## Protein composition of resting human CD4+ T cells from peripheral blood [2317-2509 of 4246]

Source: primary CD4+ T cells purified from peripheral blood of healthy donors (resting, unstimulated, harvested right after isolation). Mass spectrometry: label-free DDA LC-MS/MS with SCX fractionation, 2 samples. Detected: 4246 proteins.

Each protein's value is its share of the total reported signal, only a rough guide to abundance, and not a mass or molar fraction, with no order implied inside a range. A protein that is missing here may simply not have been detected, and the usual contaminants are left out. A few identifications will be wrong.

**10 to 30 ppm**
5NTC_HUMANCytosolicpurine5'-nucleotidase (Cytosolic purine 5-nucleotidase); A0A1B0GVM2 (TRPM8 channel-associated factor 2); ABC3C_HUMANDNAdC->dU-editingenzymeAPOBEC (DNA dC->dU-editing enzyme APOBEC-3C); ACS2L_HUMANAcetyl-coenzymeAsynthetase2-l (Acetyl-coenzyme A synthetase 2-like, mitochondrial); ACYP1_HUMANAcylphosphatase-1 (Acylphosphatase-1); ADA10_HUMANDisintegrinandmetalloproteina (Disintegrin and metalloproteinase domain-containing protein 10); ADA2_HUMANAdenosinedeaminase2 (Adenosine deaminase 2); ADNP_HUMANActivity-dependentneuroprotect (Activity-dependent neuroprotector homeobox protein); ALKB5_HUMANRNAdemethylaseALKBH5 (RNA demethylase ALKBH5); ASAH1_HUMANAcidceramidase (Acid ceramidase); ATAD1_HUMANATPasefamilyAAAdomain-contain (ATPase family AAA domain-containing protein 1); ATP68_HUMANATPsynthasesubunitATP5MPL (ATP synthase subunit ATP5MPL, mitochondrial); ATP8_HUMANATPsynthaseprotein8 (ATP synthase protein 8); BABA2_HUMANBRISCandBRCA1-Acomplexmember2 (BRISC and BRCA1-A complex member 2); BCR_HUMANBreakpointclusterregionprotein (Breakpoint cluster region protein); BRD2_HUMANBromodomain-containingprotein2 (Bromodomain-containing protein 2); BRE1B_HUMANE3ubiquitin-proteinligaseBRE1 (E3 ubiquitin-protein ligase BRE1B); BZW2_HUMANBasicleucinezipperandW2domain- (Basic leucine zipper and W2 domain-containing protein 2); Caspase-6; CATH_HUMANPro-cathepsinH (Pro-cathepsin H); CC124_HUMANCoiled-coildomain-containingp (Coiled-coil domain-containing protein 124); CCD22_HUMANCoiled-coildomain-containingp (Coiled-coil domain-containing protein 22); CD27_HUMANCD27antigen (CD27 antigen); CD2B2_HUMANCD2antigencytoplasmictail-bin (CD2 antigen cytoplasmic tail-binding protein 2); CD81_HUMANCD81antigen (CD81 antigen); CIAO1_HUMANProbablecytosoliciron-sulfurp (Probable cytosolic iron-sulfur protein assembly protein CIAO1); CISD2_HUMANCDGSHiron-sulfurdomain-contai (CDGSH iron-sulfur domain-containing protein 2); CMTR1_HUMANCap-specificmRNA(nucleoside-2 (Cap-specific mRNA (nucleoside-2-O-)-methyltransferase 1); CNOT9_HUMANCCR4-NOTtranscriptioncomplexs (CCR4-NOT transcription complex subunit 9); CNPY3_HUMANProteincanopyhomolog3 (Protein canopy homolog 3).
CRNL1_HUMANCrookedneck-likeprotein1 (Crooked neck-like protein 1); CSCL1_HUMANCSC1-likeprotein1 (CSC1-like protein 1); CSN7B_HUMANCOP9signalosomecomplexsubunit (COP9 signalosome complex subunit 7b); CTL2_HUMANCholinetransporter-likeprotein (Choline transporter-like protein 2); CWC15_HUMANSpliceosome-associatedprotein (Spliceosome-associated protein CWC15 homolog); CY24A_HUMANCytochromeb-245lightchain (Cytochrome b-245 light chain); CYB5_HUMANCytochromeb5 (Cytochrome b5); CYLD_HUMANUbiquitincarboxyl-terminalhydr (Ubiquitin carboxyl-terminal hydrolase CYLD); D39U1_HUMANEpimerasefamilyproteinSDR39U1 (Epimerase family protein SDR39U1); DCAF1_HUMANDDB1-andCUL4-associatedfactor (DDB1- and CUL4-associated factor 1); DCTN4_HUMANDynactinsubunit4 (Dynactin subunit 4); DDX41_HUMANProbableATP-dependentRNAhelic (Probable ATP-dependent RNA helicase DDX41); DEF3_HUMANNeutrophildefensin3 (Neutrophil defensin 3); Desmoplakin; DHB11_HUMANEstradiol17-beta-dehydrogenas (Estradiol 17-beta-dehydrogenase 11); DHB8_HUMANEstradiol17-beta-dehydrogenase (Estradiol 17-beta-dehydrogenase 8); DIDO1_HUMANDeath-inducerobliterator1 (Death-inducer obliterator 1); DJB11_HUMANDnaJhomologsubfamilyBmember11 (DnaJ homolog subfamily B member 11); DNJC5_HUMANDnaJhomologsubfamilyCmember5 (DnaJ homolog subfamily C member 5); DOCK9_HUMANDedicatorofcytokinesisprotein (Dedicator of cytokinesis protein 9); DPM3_HUMANDolichol-phosphatemannosyltran (Dolichol-phosphate mannosyltransferase subunit 3); EI2BB_HUMANTranslationinitiationfactoreI (Translation initiation factor eIF-2B subunit beta); ELP1_HUMANElongatorcomplexprotein1 (Elongator complex protein 1); EP400_HUMANE1A-bindingproteinp400 (E1A-binding protein p400); EVI2B_HUMANProteinEVI2B (Protein EVI2B); EXOC4_HUMANExocystcomplexcomponent4 (Exocyst complex component 4); EXOS9_HUMANExosomecomplexcomponentRRP45 (Exosome complex component RRP45); FAF2_HUMANFAS-associatedfactor2 (FAS-associated factor 2); FKB15_HUMANFK506-bindingprotein15 (FK506-binding protein 15); FOXK1_HUMANForkheadboxproteinK1 (Forkhead box protein K1).
FRG1_HUMANProteinFRG1 (Protein FRG1); GLYC_HUMANSerinehydroxymethyltransferase (Serine hydroxymethyltransferase, cytosolic); GMPPA_HUMANMannose-1-phosphateguanyltran (Mannose-1-phosphate guanyltransferase alpha); GON7_HUMANEKC/KEOPScomplexsubunitGON7 (EKC/KEOPS complex subunit GON7); GPDM_HUMANGlycerol-3-phosphatedehydrogen (Glycerol-3-phosphate dehydrogenase, mitochondrial); GRWD1_HUMANGlutamate-richWDrepeat-contai (Glutamate-rich WD repeat-containing protein 1); GSTM2_HUMANGlutathioneS-transferaseMu2 (Glutathione S-transferase Mu 2); HBS1L_HUMANHBS1-likeprotein (HBS1-like protein); ICLN_HUMANMethylosomesubunitpICln (Methylosome subunit pICln); IFIT5_HUMANInterferon-inducedproteinwith (Interferon-induced protein with tetratricopeptide repeats 5); IMA7_HUMANImportinsubunitalpha-7 (Importin subunit alpha-7); IMP3_HUMANU3smallnucleolarribonucleoprot (U3 small nucleolar ribonucleoprotein protein IMP3); Importin-4; INF2_HUMANInvertedformin-2 (Inverted formin-2); INT3_HUMANIntegratorcomplexsubunit3 (Integrator complex subunit 3); ITA4_HUMANIntegrinalpha-4 (Integrin alpha-4); KAT1_HUMANKynurenine--oxoglutaratetransa (Kynurenine--oxoglutarate transaminase 1); KCC1D_HUMANCalcium/calmodulin-dependentp (Calcium/calmodulin-dependent protein kinase type 1D); KDM3B_HUMANLysine-specificdemethylase3B (Lysine-specific demethylase 3B); KDSR_HUMAN3-ketodihydrosphingosinereduct (3-ketodihydrosphingosine reductase); KMT2A_HUMANHistone-lysineN-methyltransfe (Histone-lysine N-methyltransferase 2A); LAS1L_HUMANRibosomalbiogenesisproteinLAS (Ribosomal biogenesis protein LAS1L); LAT_HUMANLinkerforactivationofT-cellsfam (Linker for activation of T-cells family member 1); LG3BP_HUMANGalectin-3-bindingprotein (Galectin-3-binding protein); Metaxin-2; MOB2_HUMANMOBkinaseactivator2 (MOB kinase activator 2); MORC2_HUMANATPaseMORC2; MP2K6_HUMANDualspecificitymitogen-activa (Dual specificity mitogen-activated protein kinase kinase 6); MPPB_HUMANMitochondrial-processingpeptid (Mitochondrial-processing peptidase subunit beta); MSH2_HUMANDNAmismatchrepairproteinMsh2 (DNA mismatch repair protein Msh2).
MSH6_HUMANDNAmismatchrepairproteinMsh6 (DNA mismatch repair protein Msh6); MSI2H_HUMANRNA-bindingproteinMusashihomo (RNA-binding protein Musashi homolog 2); MTMR1_HUMANMyotubularin-relatedprotein1 (Myotubularin-related protein 1); MTNA_HUMANMethylthioribose-1-phosphateis (Methylthioribose-1-phosphate isomerase); NDUF2_HUMANNADHdehydrogenase[ubiquinone] (NADH dehydrogenase [ubiquinone] 1 alpha subcomplex assembly factor 2); NDUS4_HUMANNADHdehydrogenase[ubiquinone] (NADH dehydrogenase [ubiquinone] iron-sulfur protein 4, mitochondrial); NELFD_HUMANNegativeelongationfactorC/D (Negative elongation factor C/D); NELFE_HUMANNegativeelongationfactorE (Negative elongation factor E); Neurabin-2; Neuroguidin; NIP7_HUMAN60Sribosomesubunitbiogenesispr (60S ribosome subunit biogenesis protein NIP7 homolog); NLE1_HUMANNotchlessproteinhomolog1 (Notchless protein homolog 1); NOL9_HUMANPolynucleotide5'-hydroxyl-kina (Polynucleotide 5-hydroxyl-kinase NOL9); NPC2_HUMANNPCintracellularcholesteroltra (NPC intracellular cholesterol transporter 2); NSMA3_HUMANSphingomyelinphosphodiesteras (Sphingomyelin phosphodiesterase 4); NU5M_HUMANNADH-ubiquinoneoxidoreductasec (NADH-ubiquinone oxidoreductase chain 5); NUBP1_HUMANCytosolicFe-Sclusterassemblyf (Cytosolic Fe-S cluster assembly factor NUBP1); NUP37_HUMANNucleoporinNup37 (Nucleoporin Nup37); NUP85_HUMANNuclearporecomplexproteinNup8 (Nuclear pore complex protein Nup85); Parathymosin; PB1_HUMANProteinpolybromo-1 (Protein polybromo-1); PKHF1_HUMANPleckstrinhomologydomain-cont (Pleckstrin homology domain-containing family F member 1); PLAP_HUMANPhospholipaseA-2-activatingpro (Phospholipase A-2-activating protein); PLCB2_HUMAN1-phosphatidylinositol4 (1-phosphatidylinositol 4,5-bisphosphate phosphodiesterase beta-2); PNO1_HUMANRNA-bindingproteinPNO1 (RNA-binding protein PNO1); PPIE_HUMANPeptidyl-prolylcis-transisomer (Peptidyl-prolyl cis-trans isomerase E); PPIG_HUMANPeptidyl-prolylcis-transisomer (Peptidyl-prolyl cis-trans isomerase G); PPM1A_HUMANProteinphosphatase1A (Protein phosphatase 1A); PPR21_HUMANProteinphosphatase1regulatory (Protein phosphatase 1 regulatory subunit 21); PR38B_HUMANPre-mRNA-splicingfactor38B (Pre-mRNA-splicing factor 38B).
PRC2A_HUMANProteinPRRC2A (Protein PRRC2A); PTCD3_HUMANPentatricopeptiderepeatdomain (Pentatricopeptide repeat domain-containing protein 3, mitochondrial); PTN23_HUMANTyrosine-proteinphosphataseno (Tyrosine-protein phosphatase non-receptor type 23); RB22A_HUMANRas-relatedproteinRab-22A (Ras-related protein Rab-22A); RBBP9_HUMANPutativehydrolaseRBBP9 (Putative hydrolase RBBP9); RDH14_HUMANRetinoldehydrogenase14 (Retinol dehydrogenase 14); RFC2_HUMANReplicationfactorCsubunit2 (Replication factor C subunit 2); RFC4_HUMANReplicationfactorCsubunit4 (Replication factor C subunit 4); RHOF_HUMANRho-relatedGTP-bindingproteinR (Rho-related GTP-binding protein RhoF); RIN3_HUMANRasandRabinteractor3 (Ras and Rab interactor 3); RM48_HUMAN39SribosomalproteinL48 (39S ribosomal protein L48, mitochondrial); RNH2C_HUMANRibonucleaseH2subunitC (Ribonuclease H2 subunit C); RPAB3_HUMANDNA-directedRNApolymerasesI (DNA-directed RNA polymerases I, II, and III subunit RPABC3); RPAB5_HUMANDNA-directedRNApolymerasesI (DNA-directed RNA polymerases I, II, and III subunit RPABC5); RRBP1_HUMANRibosome-bindingprotein1 (Ribosome-binding protein 1); RT22_HUMAN28SribosomalproteinS22 (28S ribosomal protein S22, mitochondrial); RUNX1_HUMANRunt-relatedtranscriptionfact (Runt-related transcription factor 1); SCAM3_HUMANSecretorycarrier-associatedme (Secretory carrier-associated membrane protein 3); SDE2_HUMANReplicationstressresponseregul (Replication stress response regulator SDE2); SDF2L_HUMANStromalcell-derivedfactor2-li (Stromal cell-derived factor 2-like protein 1); Secernin-2; SELPL_HUMANP-selectinglycoproteinligand1 (P-selectin glycoprotein ligand 1); SET1A_HUMANHistone-lysineN-methyltransfe (Histone-lysine N-methyltransferase SETD1A); SH3G1_HUMANEndophilin-A2 (Endophilin-A2); SMCA4_HUMANTranscriptionactivatorBRG1 (Transcription activator BRG1); SMRC1_HUMANSWI/SNFcomplexsubunitSMARCC1 (SWI/SNF complex subunit SMARCC1); SMYD5_HUMANSETandMYNDdomain-containingpr (SET and MYND domain-containing protein 5); SNAPN_HUMANSNARE-associatedproteinSnapin (SNARE-associated protein Snapin); SP130_HUMANHistonedeacetylasecomplexsubu (Histone deacetylase complex subunit SAP130); Spastin.
SPTN2_HUMANSpectrinbetachain (Spectrin beta chain, non-erythrocytic 2); STAT4_HUMANSignaltransducerandactivatoro (Signal transducer and activator of transcription 4); STOM_HUMANErythrocyteband7integralmembra (Erythrocyte band 7 integral membrane protein); SUV3_HUMANATP-dependentRNAhelicaseSUPV3L (ATP-dependent RNA helicase SUPV3L1, mitochondrial); SYCM_HUMANProbablecysteine--tRNAligase (Probable cysteine--tRNA ligase, mitochondrial); Syntaxin-4; TATD1_HUMANPutativedeoxyribonucleaseTATD (Putative deoxyribonuclease TATDN1); TBK1_HUMANSerine/threonine-proteinkinase (Serine/threonine-protein kinase TBK1); TCAL3_HUMANTranscriptionelongationfactor (Transcription elongation factor A protein-like 3); TCF7_HUMANTranscriptionfactor7 (Transcription factor 7); Testican-2; TEX10_HUMANTestis-expressedprotein10 (Testis-expressed protein 10); THEM6_HUMANProteinTHEM6 (Protein THEM6); TIAM1_HUMANT-lymphomainvasionandmetastas (T-lymphoma invasion and metastasis-inducing protein 1); TM9S2_HUMANTransmembrane9superfamilymemb (Transmembrane 9 superfamily member 2); TMM11_HUMANTransmembraneprotein11 (Transmembrane protein 11, mitochondrial); TMM33_HUMANTransmembraneprotein33 (Transmembrane protein 33); TNAP3_HUMANTumornecrosisfactoralpha-indu (Tumor necrosis factor alpha-induced protein 3); TNC18_HUMANTrinucleotiderepeat-containin (Trinucleotide repeat-containing gene 18 protein); TPC10_HUMANTraffickingproteinparticlecom (Trafficking protein particle complex subunit 10); TRM61_HUMANtRNA(adenine(58)-N(1))-methyl (tRNA (adenine(58)-N(1))-methyltransferase catalytic subunit TRMT61A); TSSC4_HUMANProteinTSSC4 (Protein TSSC4); TT39C_HUMANTetratricopeptiderepeatprotei (Tetratricopeptide repeat protein 39C); Ubiquilin-2; UBS3B_HUMANUbiquitin-associatedandSH3dom (Ubiquitin-associated and SH3 domain-containing protein B); UBXN6_HUMANUBXdomain-containingprotein6 (UBX domain-containing protein 6); UN45A_HUMANProteinunc-45homologA (Protein unc-45 homolog A); UTP4_HUMANU3smallnucleolarRNA-associated (U3 small nucleolar RNA-associated protein 4 homolog); VATC1_HUMANV-typeprotonATPasesubunitC1 (V-type proton ATPase subunit C 1); VIR_HUMANProteinvirilizerhomolog (Protein virilizer homolog).
VPS28_HUMANVacuolarproteinsorting-associ (Vacuolar protein sorting-associated protein 28 homolog); WAC2A_HUMANWASHcomplexsubunit2A (WASH complex subunit 2A); WASC5_HUMANWASHcomplexsubunit5 (WASH complex subunit 5); WDR18_HUMANWDrepeat-containingprotein18 (WD repeat-containing protein 18); WDR33_HUMANpre-mRNA3'endprocessingprotei (pre-mRNA 3 end processing protein WDR33); WDR46_HUMANWDrepeat-containingprotein46 (WD repeat-containing protein 46); WDR74_HUMANWDrepeat-containingprotein74 (WD repeat-containing protein 74); WNK1_HUMANSerine/threonine-proteinkinase (Serine/threonine-protein kinase WNK1); YTHD2_HUMANYTHdomain-containingfamilypro (YTH domain-containing family protein 2); Z512B_HUMANZincfingerprotein512B (Zinc finger protein 512B); ZN638_HUMANZincfingerprotein638 (Zinc finger protein 638); ZN740_HUMANZincfingerprotein740 (Zinc finger protein 740); ZN830_HUMANZincfingerprotein830 (Zinc finger protein 830).